## Homo sapiens Thymosin beta-4 (TMSB4)

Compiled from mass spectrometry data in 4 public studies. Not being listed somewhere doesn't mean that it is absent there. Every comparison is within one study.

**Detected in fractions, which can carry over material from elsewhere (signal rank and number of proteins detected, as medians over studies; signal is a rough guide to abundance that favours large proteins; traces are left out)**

- engineered vascular tissue, soluble extract [#24 of 8100 (1 study)]
- platelets, secretome [#50 of 1900 (1 study)]
- A3.01 cells, extracellular vesicles [#56 of 770 (1 study)]
- MEG-01 cells, secretome [#210 of 2300 (1 study)]
- RL95-2 cells, extracellular vesicles [#320 of 1400 (1 study)]